**GTPase IMAP family member 7 (GIMAP7), Homo sapiens**

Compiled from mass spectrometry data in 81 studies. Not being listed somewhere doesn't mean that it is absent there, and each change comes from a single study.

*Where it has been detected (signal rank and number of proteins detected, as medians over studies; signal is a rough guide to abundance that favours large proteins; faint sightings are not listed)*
• CD4+CCR6+ T cells [rank 880 of 5000 (1 study)]
• memory T cells [rank 940 of 5500 (1 study)]
• intermediate monocytes [rank 820 of 4100 (1 study)]
• CD8+ T cell clones [rank 690 of 2800 (1 study)]
• T-ALL cells [rank 1200 of 7500 (1 study)]
• peripheral blood mononuclear cells [rank 1100 of 6100 (4 studies, 900 to 1400)]
• naive T cells [rank 1100 of 5400 (1 study)]
• CD8+ CAR-T cells [rank 1300 of 6400 (1 study)]
• CD3+ T cells [rank 1000 of 3100 (1 study)]
• aortic endothelial cells [rank 1500 of 6100 (2 studies, 1400 to 1500)]
• CD8+ T cells [rank 930 of 2400 (2 studies, 850 to 1000)]
• kidney endothelial cells [rank 1800 of 8500 (1 study)]
• CD4+ T cells [rank 1000 of 2700 (3 studies, 480 to 1100)]
• conventional CD4+ T cells [rank 1100 of 3000 (1 study)]
• cardiac endothelial cells [rank 1900 of 8400 (1 study)]
• liver endothelial cells [rank 2000 of 8400 (1 study)]
• endothelial colony forming cells [rank 2000 of 8300 (1 study)]
• umbilical vein endothelial cells [rank 1700 of 5900 (3 studies, 1600 to 3700)]
• lung endothelial cells [rank 2100 of 8500 (1 study)]
• monocytes [rank 1300 of 3100 (2 studies, 1200 to 1400)]
• blood outgrowth endothelial cells [rank 2100 of 8300 (1 study)]
• brain endothelial cells [rank 2300 of 8500 (1 study)]
• umbilical cord blood [rank 1300 of 2200 (1 study)]
• T cells [rank 1700 of 4000 (5 studies, 700 to 2100)]
• induced regulatory T cells [rank 1600 of 3500 (1 study)]
• mobilized peripheral blood CD34+ cells [rank 2500 of 8300 (1 study)]
• PEER cells [rank 1600 of 3400 (1 study)]
• dermal microvascular endothelial cells [rank 2300 of 6500 (1 study)]
• spleen [rank 1700 of 3200 (1 study)]
• activated CD4+ T cells [rank 1700 of 3400 (1 study)]
• regulatory T cells [rank 1600 of 3100 (1 study)]
• CD4+ CAR-T cells [rank 2200 of 5100 (1 study)]
• macrophages [rank 1900 of 3900 (1 study)]
• dermal lymphatic endothelial cells [rank 2200 of 4600 (1 study)]
• HSB-2 cells [rank 1900 of 3300 (1 study)]
• tonsil [rank 2500 of 5000 (1 study)]
• brain microvascular endothelial cells [rank 3000 of 6500 (2 studies, 2800 to 3200)]
• HUVEC [rank 3300 of 7500 (4 studies, 1200 to 3500)]
• MOLT-4 cells [rank 2900 of 5600 (2 studies, 2400 to 3400)]
• monocyte-derived macrophages [rank 3000 of 5800 (1 study)]
• P12-ICHIKAWA cells [rank 2300 of 3300 (1 study)]
• CD34+ hematopoietic stem/progenitor cells [rank 3400 of 7000 (1 study)]
• lung [rank 3800 of 8300 (2 studies, 3700 to 3800)]
• Jurkat cells [rank 3500 of 6800 (9 studies, middle half 2400 to 4000)]
• endothelial cells [rank 2800 of 4300 (1 study)]
• lung microvascular endothelial cells [rank 2900 of 4600 (1 study)]
• lung tumor [rank 3600 of 6800 (2 studies, 3500 to 3700)]
• liver sinusoidal endothelial cells [rank 3600 of 6800 (1 study)]
• liver [rank 3900 of 7500 (2 studies, 3500 to 4400)]
• melanoma [rank 3900 of 7300 (1 study)]
• urinary bladder [rank 3100 of 4600 (1 study)]
• kidney [rank 3900 of 6400 (1 study)]
• placenta barrier model [rank 4100 of 7000 (1 study)]
• breast [rank 4000 of 6600 (2 studies)]
• myocardium [rank 3800 of 6000 (1 study)]
• synovial membrane [rank 4800 of 7000 (1 study)]
• head and neck squamous cell carcinoma tumor [rank 5700 of 9200 (1 study)]
• colorectal tumor [rank 6200 of 10000 (1 study)]

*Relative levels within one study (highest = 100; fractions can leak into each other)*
• Kupffer cells 100, liver sinusoidal endothelial cells 33
• RPMI-8402 cells 100, TALL-104 cells 76, BE-13 cells 65, PEER cells 56, down to Kasumi-9 cells 3
• Jurkat cells 100, K562 cells 1

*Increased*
• cultured human brain endothelial cells; interferon gamma vs untreated: 2.7x (n=3)
• cultured human cardiac endothelial cells; interferon gamma vs untreated: 1.9x (n=3)
• formalin-fixed paraffin-embedded liver tissue from patients with hepatocellular carcinoma; lymphocyte-rich hepatocellular carcinoma vs adjacent normal tissue: 3.8x (n=13)
• cultured human lung endothelial cells; interferon gamma vs untreated: 2.2x (n=3)
• primary human retinal endothelial cells; miR-143 mimic vs scrambled control miRNA: 1.6x (n=4)

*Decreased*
• adrenal gland tissue from children; adrenocortical tumour vs normal adrenal tissue: 1.6x (n=32)
• sorted CD14++CD16- classical blood monocytes of adults; ARDS vs healthy control: 3.9x (n=4)
• primary human brain microvascular endothelial cells grown in culture; 50 µM morphine (24 h) vs untreated: 1.7x (n=3)
• surgically resected breast tissue from patients with triple-negative breast cancer; triple-negative breast tumor vs matched adjacent non-tumor tissue: 2x (n=9)
• monocyte-derived myeloid cells from healthy human blood donors vs monocytes from healthy human blood donors; M1 macrophages vs monocytes: quantified only in Monocytes (n=3)
• IL-2 expanded human MAIT cells isolated from blood and cultured; stimulation (anti-CD3/CD28, IL-12, IL-18, 18 h) vs IL-2 only: 1.6x (n=4)
• in vitro stimulated primary human T cells; chronic vs acute stimulation at day 6: 2.7x (n=3)
• in vitro stimulated primary human T cells; chronic vs acute stimulation at day 8: 8.3x (n=3)
• primary human umbilical vein endothelial cells (HUVEC); 1 mM glyoxal (48 h) vs untreated: 1.5x (n=4)
• human umbilical vein endothelial cells (HUVEC) cultured under flow or static conditions; laminar vs oscillatory shear stress: 1.9x (n=4)

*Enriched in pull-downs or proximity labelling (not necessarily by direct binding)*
• streptavidin pull-downs of biotinylated proteins from human umbilical vein endothelial cells (HUVEC); Rab3b-APEX2 pull-down vs NES-APEX2 pull-down: 2.5x (n=3)

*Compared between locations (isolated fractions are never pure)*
• Homo sapiens CD4+ T cells; nucleus vs cytosol, resting cells: 6.3x lower (n=3)
• Homo sapiens CD4+ T cells; membrane/organelle fraction vs cytosol, resting cells: 3.6x lower (n=3)
• Homo sapiens; CD8+ T cells vs B cells: quantified only in CD8 T cells (n=4)
• Homo sapiens; immortalized HCMEC/D3 cells vs primary HBMVEC: 4.8x lower (n=3)
• Homo sapiens; monocytes vs CD8+ T cells: 1.6x lower (n=4)
• Homo sapiens; regulatory T cells vs conventional CD4+ T cells: 2.1x lower (n=3)
• Homo sapiens; whole adipose tissue vs stromal vascular fraction: 3.3x lower (n=7)